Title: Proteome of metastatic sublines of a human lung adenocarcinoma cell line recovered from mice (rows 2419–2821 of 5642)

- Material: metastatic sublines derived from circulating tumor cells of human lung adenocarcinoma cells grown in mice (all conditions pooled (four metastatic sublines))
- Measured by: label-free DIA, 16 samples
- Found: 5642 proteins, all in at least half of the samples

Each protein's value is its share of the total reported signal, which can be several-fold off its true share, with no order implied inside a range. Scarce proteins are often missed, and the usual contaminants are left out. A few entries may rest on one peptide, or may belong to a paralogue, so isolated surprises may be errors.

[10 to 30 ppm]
ABCC4 (ATP-binding cassette sub-family C member 4); ABHD12 (Lysophosphatidylserine lipase ABHD12); ACAA1 (3-ketoacyl-CoA thiolase, peroxisomal); ACAD8 (Isobutyryl-CoA dehydrogenase, mitochondrial); ACSF2 (Medium-chain acyl-CoA ligase ACSF2, mitochondrial); ACTB (Actin, cytoplasmic 1); ADGRF1 (Adhesion G-protein coupled receptor F1); ADGRG6 (Adhesion G-protein coupled receptor G6); ADISSP (Adipose-secreted signaling protein); ADSL (Adenylosuccinate lyase); AGPAT1 (1-acyl-sn-glycerol-3-phosphate acyltransferase alpha).
AGPAT5 (1-acyl-sn-glycerol-3-phosphate acyltransferase epsilon); AKR1E2 (1,5-anhydro-D-fructose reductase); ALDH2 (Aldehyde dehydrogenase, mitochondrial); AMPD2 (AMP deaminase 2); ANKZF1 (tRNA endonuclease ANKZF1); AP1S1 (AP-1 complex subunit sigma-1A); ARF6 (ADP-ribosylation factor 6); ARFIP1 (Arfaptin-1); ARHGAP35 (Rho GTPase-activating protein 35); ARIH1 (E3 ubiquitin-protein ligase ARIH1); ARSK (Arylsulfatase K).
ASNS (Asparagine synthetase [glutamine-hydrolyzing]); ATP5F1E (ATP synthase F(1) complex subunit epsilon, mitochondrial); ATP5MK (ATP synthase F(0) complex subunit k, mitochondrial); ATP6V1D (V-type proton ATPase subunit D); ATP6V1F (V-type proton ATPase subunit F); ATP8A2 (Phospholipid-transporting ATPase IB); ATXN2L (Ataxin-2-like protein); AURKA (Aurora kinase A); AXL (Tyrosine-protein kinase receptor UFO); BAD (Bcl2-associated agonist of cell death); BAG6 (Large proline-rich protein BAG6).
BCKDHB (2-oxoisovalerate dehydrogenase subunit beta, mitochondrial); BEND3 (BEN domain-containing protein 3); BICD2 (Protein bicaudal D homolog 2); BID (BH3-interacting domain death agonist); BRD8 (Bromodomain-containing protein 8); BUD31 (Protein BUD31 homolog); C12orf57 (Protein C10); C19orf53 (Leydig cell tumor 10 kDa protein homolog); C9orf50 (Uncharacterized protein C9orf50); CARM1 (Histone-arginine methyltransferase CARM1); CBR3 (Carbonyl reductase [NADPH] 3).
CCDC175 (Coiled-coil domain-containing protein 175); CCDC59 (Thyroid transcription factor 1-associated protein 26); CCDC9 (Coiled-coil domain-containing protein 9); CCT6A (T-complex protein 1 subunit zeta); CCT7 (T-complex protein 1 subunit eta); CD99 (CD99 antigen); CDC42BPB (Serine/threonine-protein kinase MRCK beta); CDC42EP1 (Cdc42 effector protein 1); CDH2 (Cadherin-2); CDK13 (Cyclin-dependent kinase 13); CDK4 (Cyclin-dependent kinase 4).
CENPB (Major centromere autoantigen B); CEP170 (Centrosomal protein of 170 kDa); CEP295 (Centrosomal protein of 295 kDa); CFL2 (Cofilin-2); CHD2 (Chromodomain-helicase-DNA-binding protein 2); CHORDC1 (Cysteine and histidine-rich domain-containing protein 1); CIC (Protein capicua homolog); CIRBP (Cold-inducible RNA-binding protein); CISD3 (CDGSH iron-sulfur domain-containing protein 3, mitochondrial); CLP1 (Polyribonucleotide 5'-hydroxyl-kinase Clp1); CLU (Clusterin).
CMAS (N-acylneuraminate cytidylyltransferase); CMBL (Carboxymethylenebutenolidase homolog); CMTM6 (CKLF-like MARVEL transmembrane domain-containing protein 6); COMMD8 (COMM domain-containing protein 8); CORO2A (Coronin-2A); CPLX2 (Complexin-2); CRIPT (Cysteine-rich PDZ-binding protein); CSNK1D (Casein kinase I isoform delta); CTDP1 (RNA polymerase II subunit A C-terminal domain phosphatase); CTSS (Cathepsin S); CUL3 (Cullin-3).
CYP2S1 (Cytochrome P450 2S1); CZIB (CXXC motif containing zinc binding protein); DAGLB (Diacylglycerol lipase-beta); DAPK3 (Death-associated protein kinase 3); DCAF1 (DDB1- and CUL4-associated factor 1); DCP1A (mRNA-decapping enzyme 1A); DCTD (Deoxycytidylate deaminase); DCTN4 (Dynactin subunit 4); DDT (D-dopachrome decarboxylase); DDX24 (ATP-dependent RNA helicase DDX24); DDX3X (ATP-dependent RNA helicase DDX3X).
DERA (Deoxyribose-phosphate aldolase); DFFA (DNA fragmentation factor subunit alpha); DKK1 (Dickkopf-related protein 1); DNAJB4 (DnaJ homolog subfamily B member 4); DNAJC7 (DnaJ homolog subfamily C member 7); DOCK7 (Dedicator of cytokinesis protein 7); DUS1L (tRNA-dihydrouridine(16/17) synthase [NAD(P)(+)]-like); DYNLT1 (Dynein light chain Tctex-type 1); EFL1 (Elongation factor-like GTPase 1); EGLN1 (Egl nine homolog 1); EIF3M (Eukaryotic translation initiation factor 3 subunit M).
ELAC2 (Zinc phosphodiesterase ELAC protein 2); ELAVL1 (ELAV-like protein 1); ELL (RNA polymerase II elongation factor ELL); ELP2 (Elongator complex protein 2); EMC6 (ER membrane protein complex subunit 6); EPM2AIP1 (EPM2A-interacting protein 1); EPS8 (Epidermal growth factor receptor kinase substrate 8); ERAP1 (Endoplasmic reticulum aminopeptidase 1); ERCC3 (General transcription and DNA repair factor IIH helicase/translocase subunit XPB); ERGIC2 (Endoplasmic reticulum-Golgi intermediate compartment protein 2); ERI1 (3'-5' exoribonuclease 1).
ERMP1 (Endoplasmic reticulum metallopeptidase 1); ESAM (Endothelial cell-selective adhesion molecule); EXOC8 (Exocyst complex component 8); FBXL18 (F-box/LRR-repeat protein 18); FIGNL1 (Fidgetin-like protein 1); FKBP8 (Peptidyl-prolyl cis-trans isomerase FKBP8); FLAD1 (FAD synthase); FMR1NB (FMR1 neighbor protein); FUNDC2 (FUN14 domain-containing protein 2); GALNT1 (Polypeptide N-acetylgalactosaminyltransferase 1); GAPDHS (Glyceraldehyde-3-phosphate dehydrogenase, testis-specific).
GFER (FAD-linked sulfhydryl oxidase ALR); GGA2 (ADP-ribosylation factor-binding protein GGA2); GINS1 (DNA replication complex GINS protein PSF1); GINS4 (DNA replication complex GINS protein SLD5); GNB4 (Guanine nucleotide-binding protein subunit beta-4); GNG10 (Guanine nucleotide-binding protein G(I)/G(S)/G(O) subunit gamma-10); GOLGA1 (Golgin subfamily A member 1); GOSR1 (Golgi SNAP receptor complex member 1); GPATCH1 (G patch domain-containing protein 1); GPX2 (Glutathione peroxidase 2); GRAMD1A (Protein Aster-A).
GTF2H2/GTF2H2C (General transcription factor IIH subunit 2); GTF3C3 (General transcription factor 3C polypeptide 3); GTPBP1 (GTP-binding protein 1); GTPBP10 (GTP-binding protein 10); GTPBP4 (GTP-binding protein 4); HCFC1 (Host cell factor 1); HDAC3 (Histone deacetylase 3); HEATR3 (HEAT repeat-containing protein 3); HERC4 (Probable E3 ubiquitin-protein ligase HERC4); HEXIM2 (Protein HEXIM2); HGD (Homogentisate 1,2-dioxygenase).
HINT3 (Adenosine 5'-monophosphoramidase HINT3); HIP1 (Huntingtin-interacting protein 1); HIP1R (Huntingtin-interacting protein 1-related protein); HKDC1 (Hexokinase HKDC1); HLA-F (HLA class I histocompatibility antigen, alpha chain F); HLTF (Helicase-like transcription factor); HMOX2 (Heme oxygenase 2); HSDL1 (Inactive hydroxysteroid dehydrogenase-like protein 1); IMPA2 (Inositol monophosphatase 2); ING5 (Inhibitor of growth protein 5); ISG15 (Ubiquitin-like protein ISG15).
JAK1 (Tyrosine-protein kinase JAK1); JUN (Transcription factor Jun); KDM3A (Lysine-specific demethylase 3A); KIAA1671 (Uncharacterized protein KIAA1671); KIAA2013 (Uncharacterized protein KIAA2013); KIF13B (Kinesin-like protein KIF13B); KRAS (GTPase KRas); L3HYPDH (Trans-3-hydroxy-L-proline dehydratase); LAMTOR5 (Ragulator complex protein LAMTOR5); LHPP (Phospholysine phosphohistidine inorganic pyrophosphate phosphatase); LNPK (Endoplasmic reticulum junction formation protein lunapark).
LPCAT1 (Lysophosphatidylcholine acyltransferase 1); LPCAT2 (Lysophosphatidylcholine acyltransferase 2); LRRC8A (Volume-regulated anion channel subunit LRRC8A); MAD1L1 (Mitotic spindle assembly checkpoint protein MAD1); MAGEB2 (Melanoma-associated antigen B2); MAP1S (Microtubule-associated protein 1S); MAP4K4 (Mitogen-activated protein kinase kinase kinase kinase 4); MB (Myoglobin); MBNL1 (Muscleblind-like protein 1); MBNL2 (Muscleblind-like protein 2); MED11 (Mediator of RNA polymerase II transcription subunit 11).
MED22 (Mediator of RNA polymerase II transcription subunit 22); MED4 (Mediator of RNA polymerase II transcription subunit 4); MGRN1/RNF157 (E3 ubiquitin-protein ligase MGRN1); MIA3 (Transport and Golgi organization protein 1 homolog); MLLT1 (Protein ENL); MRE11 (Double-strand break repair protein MRE11); MRFAP1 (MORF4 family-associated protein 1); MRM2 (rRNA methyltransferase 2, mitochondrial); MRPL21 (Large ribosomal subunit protein bL21m); MRPL33 (Large ribosomal subunit protein bL33m); MRPL4 (Large ribosomal subunit protein uL4m).
MRPL54 (Large ribosomal subunit protein mL54); MRPS24 (Small ribosomal subunit protein uS3m); MSH3 (DNA mismatch repair protein Msh3); MSRB2 (Methionine-R-sulfoxide reductase B2, mitochondrial); MTERF3 (Transcription termination factor 3, mitochondrial); MTERF4 (Transcription termination factor 4, mitochondrial); MTG2 (Mitochondrial ribosome-associated GTPase 2); MTIF3 (Translation initiation factor IF-3, mitochondrial); MTLN (Mitoregulin); MTX1 (Metaxin-1); MYADM (Myeloid-associated differentiation marker).
MYEF2 (Myelin expression factor 2); MYLK (Myosin light chain kinase, smooth muscle); NAA30 (N-alpha-acetyltransferase 30); NAA35 (N-alpha-acetyltransferase 35, NatC auxiliary subunit); NAGLU (Alpha-N-acetylglucosaminidase); NBAS (NBAS subunit of NRZ tethering complex); NCBP3 (Nuclear cap-binding protein subunit 3); NCEH1 (Neutral cholesterol ester hydrolase 1); NDC1 (Nucleoporin NDC1); NDRG3 (Protein NDRG3); NDUFA3 (NADH dehydrogenase [ubiquinone] 1 alpha subcomplex subunit 3).
NDUFAF3 (NADH dehydrogenase [ubiquinone] 1 alpha subcomplex assembly factor 3); NDUFAF7 (Protein arginine methyltransferase NDUFAF7, mitochondrial); NDUFB8 (NADH dehydrogenase [ubiquinone] 1 beta subcomplex subunit 8, mitochondrial); NEDD1 (Protein NEDD1); NEDD4 (E3 ubiquitin-protein ligase NEDD4); NFATC2IP (NFATC2-interacting protein); NHLRC2 (NHL repeat-containing protein 2); NIT1 (Deaminated glutathione amidase); NKTR (NK-tumor recognition protein); NOA1 (Nitric oxide-associated protein 1); NOP16 (Nucleolar protein 16).
NPEPPS (Puromycin-sensitive aminopeptidase); NSMCE2 (E3 SUMO-protein ligase NSE2); NSRP1 (Nuclear speckle splicing regulatory protein 1); NUDT19 (Acyl-coenzyme A diphosphatase NUDT19); NUDT3 (Diphosphoinositol polyphosphate phosphohydrolase 1); NUFIP1 (FMR1-interacting protein NUFIP1); NUP155 (Nuclear pore complex protein Nup155); NXF2 (Nuclear RNA export factor 2); OGFOD1 (Prolyl 3-hydroxylase OGFOD1); OSTF1 (Osteoclast-stimulating factor 1); OXA1L (Mitochondrial inner membrane protein OXA1L).
P3H2 (Prolyl 3-hydroxylase 2); PAWR (PRKC apoptosis WT1 regulator protein); PAXX (Protein PAXX); PCID2 (PCI domain-containing protein 2); PCLAF (PCNA-associated factor); PDCD4 (Programmed cell death protein 4); PDE3A (cGMP-inhibited 3',5'-cyclic phosphodiesterase 3A); PDHA2 (Pyruvate dehydrogenase E1 component subunit alpha, testis-specific form, mitochondrial); PDRG1 (p53 and DNA damage-regulated protein 1); PDXK (Pyridoxal kinase); PFKL (ATP-dependent 6-phosphofructokinase, liver type).
PHF10 (PHD finger protein 10); PHF2 (Lysine-specific demethylase PHF2); PICALM (Phosphatidylinositol-binding clathrin assembly protein); PITRM1 (Presequence protease, mitochondrial); PKLR (Pyruvate kinase PKLR); PLA2G4A (Cytosolic phospholipase A2); PLAU (Urokinase-type plasminogen activator); PLBD2 (Putative phospholipase B-like 2); PLCG1 (1-phosphatidylinositol 4,5-bisphosphate phosphodiesterase gamma-1); PLEKHA6 (Pleckstrin homology domain-containing family A member 6); PLEKHA7 (Pleckstrin homology domain-containing family A member 7).
POGLUT2 (Protein O-glucosyltransferase 2); POLB (DNA polymerase beta); POLE (DNA polymerase epsilon catalytic subunit A); POLE4 (DNA polymerase epsilon subunit 4); POLR3D (DNA-directed RNA polymerase III subunit RPC4); POLRMT (DNA-directed RNA polymerase, mitochondrial); PPM1F (Protein phosphatase 1F); PPME1 (Protein phosphatase methylesterase 1); PPP4R1 (Serine/threonine-protein phosphatase 4 regulatory subunit 1); PPP4R2 (Serine/threonine-protein phosphatase 4 regulatory subunit 2); PPP6R1 (Serine/threonine-protein phosphatase 6 regulatory subunit 1).
PPTC7 (Protein phosphatase PTC7 homolog); PPWD1 (Peptidylprolyl isomerase domain and WD repeat-containing protein 1); PRIM1 (DNA primase small subunit); PRKAG1 (5'-AMP-activated protein kinase subunit gamma-1); PRNP (Major prion protein); PRR11 (Proline-rich protein 11); PSMC5 (26S proteasome regulatory subunit 8); PSMD12 (26S proteasome non-ATPase regulatory subunit 12); PSMD6 (26S proteasome non-ATPase regulatory subunit 6); PSME4 (Proteasome activator complex subunit 4); PSMG3 (Proteasome assembly chaperone 3).
PTGES (Prostaglandin E synthase); PTPRJ (Receptor-type tyrosine-protein phosphatase eta); PWWP2A (PWWP domain-containing protein 2A); Q6ZSR9 (Uncharacterized protein FLJ45252); RAB12 (Ras-related protein Rab-12); RAB23 (Ras-related protein Rab-23); RAB27B (Ras-related protein Rab-27B); RABAC1 (Prenylated Rab acceptor protein 1); RABEP2 (Rab GTPase-binding effector protein 2); RABIF (Guanine nucleotide exchange factor MSS4); RAI1 (Retinoic acid-induced protein 1).
RALA (Ras-related protein Ral-A); RBBP6 (E3 ubiquitin-protein ligase RBBP6); RBBP9 (Serine hydrolase RBBP9); RCN3 (Reticulocalbin-3); RER1 (Protein RER1); RGS10 (Regulator of G-protein signaling 10); RHOF (Rho-related GTP-binding protein RhoF); RHOT1 (Mitochondrial Rho GTPase 1); RIN1 (Ras and Rab interactor 1); RNF7 (RING-box protein 2); RNPC3 (RNA-binding region-containing protein 3).
RPL22L1 (Ribosomal protein eL22-like); RPL36A (Large ribosomal subunit protein eL42); RPL36AL (Ribosomal protein eL42-like); RPP25L (Ribonuclease P protein subunit p25-like protein); RRP36 (Ribosomal RNA processing protein 36 homolog); RSBN1 (Lysine-specific demethylase 9); S100P (Protein S100-P); SAAL1 (Protein SAAL1); SAP25 (Histone deacetylase complex subunit SAP25); SAP30BP (SAP30-binding protein); SARS2 (Serine--tRNA ligase, mitochondrial).
SBNO1 (Protein strawberry notch homolog 1); SCAF4 (SR-related and CTD-associated factor 4); SEC31A (Protein transport protein Sec31A); SEMA4B (Semaphorin-4B); SEPTIN6 (Septin-6); SH3BGRL (Adapter SH3BGRL); SH3GLB1 (Endophilin-B1); SH3PXD2B (SH3 and PX domain-containing protein 2B); SLC16A3 (Monocarboxylate transporter 4); SLC30A1 (Proton-coupled zinc antiporter SLC30A1); SLC67A1 (Solute carrier family 67 member A1).
SMAD4 (Mothers against decapentaplegic homolog 4); SMARCA2 (SWI/SNF-related matrix-associated actin-dependent regulator of chromatin subfamily A member 2); SMC2 (Structural maintenance of chromosomes protein 2); SMC4 (Structural maintenance of chromosomes protein 4); SMG9 (Nonsense-mediated mRNA decay factor SMG9); SNAPC4 (snRNA-activating protein complex subunit 4); SNIP1 (Smad nuclear-interacting protein 1); SNRNP27 (U4/U6.U5 small nuclear ribonucleoprotein 27 kDa protein); SNRPG (Small nuclear ribonucleoprotein G); SNX9 (Sorting nexin-9); SPAG7 (Sperm-associated antigen 7).
SPG21 (Maspardin); SRA1 (Steroid receptor RNA activator 1); SRPK2 (SRSF protein kinase 2); SSR1 (Translocon-associated protein subunit alpha); STT3A (Dolichyl-diphosphooligosaccharide--protein glycosyltransferase subunit STT3A); STX12 (Syntaxin-12); STX18 (Syntaxin-18); SURF1 (Surfeit locus protein 1); SUSD2 (Sushi domain-containing protein 2); TAF5 (Transcription initiation factor TFIID subunit 5); TBC1D5 (TBC1 domain family member 5).
TBCD (Tubulin-specific chaperone D); TCF25 (Ribosome quality control complex subunit TCF25); TCIRG1 (V-type proton ATPase 116 kDa subunit a 3); TDRKH (Tudor and KH domain-containing protein); TFCP2 (Alpha-globin transcription factor CP2); TGS1 (Trimethylguanosine synthase); THYN1 (Thymocyte nuclear protein 1); TIGAR (Fructose-2,6-bisphosphatase TIGAR); TIMM23 (Mitochondrial import inner membrane translocase subunit Tim23); TIPRL (TIP41-like protein); TM9SF1 (Transmembrane 9 superfamily member 1).
TMA7 (Translation machinery-associated protein 7); TMED3 (Transmembrane emp24 domain-containing protein 3); TMEM230 (Transmembrane protein 230); TMEM256 (Transmembrane protein 256); TMEM50A (Transmembrane protein 50A); TMTC3 (Protein O-mannosyl-transferase TMTC3); TNS4 (Tensin-4); TOMM40 (Mitochondrial import receptor subunit TOM40 homolog); TOMM5 (Mitochondrial import receptor subunit TOM5 homolog); TPBG (Trophoblast glycoprotein); TRAPPC1 (Trafficking protein particle complex subunit 1).
TRAPPC4 (Trafficking protein particle complex subunit 4); TRIM56 (E3 ubiquitin-protein ligase TRIM56); TRIM65 (E3 ubiquitin-protein ligase TRIM65); TRPS1 (Zinc finger transcription factor Trps1); TRPV4 (Transient receptor potential cation channel subfamily V member 4); TSPAN13 (Tetraspanin-13); TUBB3 (Tubulin beta-3 chain); TXNRD2 (Thioredoxin reductase 2, mitochondrial); UBE4A (Ubiquitin conjugation factor E4 A); UFD1 (Ubiquitin recognition factor in ER-associated degradation protein 1); UFSP2 (Ufm1-specific protease 2).
UNC119B (Protein unc-119 homolog B); UPF3B (Regulator of nonsense transcripts 3B); UPK1B (Uroplakin-1b); VMA12 (Vacuolar ATPase assembly protein VMA12); VPS13A (Intermembrane lipid transfer protein VPS13A); VPS33A (Vacuolar protein sorting-associated protein 33A); VPS36 (Vacuolar protein-sorting-associated protein 36); VPS37B (Vacuolar protein sorting-associated protein 37B); VPS72 (Vacuolar protein sorting-associated protein 72 homolog); WASF2 (Actin-binding protein WASF2); WDFY1 (WD repeat and FYVE domain-containing protein 1).
WDR13 (WD repeat-containing protein 13); WDR26 (WD repeat-containing protein 26); WDR73 (Integrator complex assembly factor WDR73); WDR89 (WD repeat-containing protein 89); XRCC4 (DNA repair protein XRCC4); YEATS4 (YEATS domain-containing protein 4); YRDC (Threonylcarbamoyl-AMP synthase); ZBTB7B (Zinc finger and BTB domain-containing protein 7B); ZDHHC5 (Palmitoyltransferase ZDHHC5); ZHX2 (Zinc fingers and homeoboxes protein 2); ZMAT2 (Zinc finger matrin-type protein 2).
ZNF148 (Zinc finger protein 148); ZNF384 (Zinc finger protein 384); ZNF428 (Zinc finger protein 428); ZNF462 (Zinc finger protein 462); ZNF579 (Zinc finger protein 579); ZNF609 (Zinc finger protein 609); ZNF787 (Zinc finger protein 787).